Title: Streptomyces coelicolor smpB (SsrA-binding protein) [Q9L1S9]

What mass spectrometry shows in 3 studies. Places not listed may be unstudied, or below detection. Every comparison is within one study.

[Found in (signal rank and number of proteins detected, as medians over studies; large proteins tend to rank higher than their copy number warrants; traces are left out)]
cultured cells  rank 780 of 1900 (2 studies)

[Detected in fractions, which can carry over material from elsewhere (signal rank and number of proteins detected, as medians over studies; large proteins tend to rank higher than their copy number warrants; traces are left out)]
cultured cells, 70S ribosome fraction  rank 75 of 390 (1 study)

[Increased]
strain 9H1A vs wild type — Streptomyces coelicolor colonies grown on SFM agar — 1.6-fold (n=3)
tetracycline (0.25 µg/ml, 2 h) vs untreated, in wild type — 70S ribosome fractions from wild-type Streptomyces coelicolor A3(2) cells — 1.7-fold (n=4)

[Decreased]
wblC deletion vs wild type, both treated with tetracycline — 70S ribosome fractions from Streptomyces coelicolor A3(2) wblC deletion mutant cells vs 70S ribosome fractions from wild-type Streptomyces coelicolor A3(2) cells — 2.2-fold (n=4)